pgam-5 Serine/threonine-protein phosphatase Pgam5, mitochondrial in Caenorhabditis elegans

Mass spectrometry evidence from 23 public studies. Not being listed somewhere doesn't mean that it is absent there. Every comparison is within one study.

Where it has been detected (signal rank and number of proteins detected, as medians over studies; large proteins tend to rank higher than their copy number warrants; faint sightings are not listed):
gonad | no. 590 of 2500 (1 study)
young adult | no. 890 of 5200 (2 studies, 740 to 1000)
L4 larva | no. 1000 of 6000 (1 study)
whole organism | no. 860 of 4100 (6 studies, 680 to 1400)
whole animal | no. 1100 of 5000 (3 studies, 780 to 2100)
whole body | no. 1100 of 5200 (6 studies, 680 to 1400)
intestine | no. 1100 of 2100 (1 study)
larva | no. 1500 of 3300 (1 study)
adult worm | no. 1300 of 2100 (1 study)
gravid adult | no. 1700 of 3400 (1 study)

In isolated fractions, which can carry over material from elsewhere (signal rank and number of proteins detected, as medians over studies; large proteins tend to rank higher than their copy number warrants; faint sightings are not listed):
whole animal, insoluble fraction | no. 550 of 3900 (1 study)
whole animal, polysomes | no. 490 of 2900 (1 study)
L4 larva, mitochondria | no. 760 of 5900 (1 study)

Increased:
single whole adult Caenorhabditis elegans worms; adult day 10 vs adult day 1: 1.9-fold (n=10)
single whole adult Caenorhabditis elegans worms; adult day 5 vs adult day 1: 1.7-fold (n=11)
whole daf-2(e1370) mutant Caenorhabditis elegans larvae; L3 larvae (exiting dauer) vs dauer larvae: 12-fold (n=3)
insoluble fraction of lysate from non-synchronized hsp-17 deletion Caenorhabditis elegans heated at 37 °C; added Sip1 vs no added chaperone: 1.6-fold (n=4)
whole adult C. elegans worms; day 5 vs day 1 of adulthood, wild type: 1.7-fold (n=4)

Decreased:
whole adult C. elegans worms; day 15 vs day 1 of adulthood, wild type: 1.7-fold (n=4)

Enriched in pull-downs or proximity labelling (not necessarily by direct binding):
immunoprecipitates from wild-type Caenorhabditis elegans at day 5 of adulthood; anti-Lys48-linked polyubiquitin IP vs anti-FLAG control IP: quantified only in K48 polyUb IP (n=3)

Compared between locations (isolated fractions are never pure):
Caenorhabditis elegans; gonad vs intestine, single-worm tissue: 2.8-fold higher (n=6)
Caenorhabditis elegans; gonad vs intestine, tissue pooled from five worms: 2.2-fold higher (n=4)
Caenorhabditis elegans; gonad vs intestine: 2-fold higher (n=3)